Plasmodium falciparum PF3D7_0522300 (18S rRNA (Guanine-N(7))-methyltransferase, putative)

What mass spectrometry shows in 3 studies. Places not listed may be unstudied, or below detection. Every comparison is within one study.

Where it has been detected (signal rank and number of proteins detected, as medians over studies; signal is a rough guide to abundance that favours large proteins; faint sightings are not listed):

* asexual blood stage (Plasmodium falciparum with Homo sapiens) — #2400 of 5900 (1 study)
* cultured cells — #2300 of 3800 (2 studies, 1800 to 2800)
* gametocytes — #3100 of 4700 (1 study)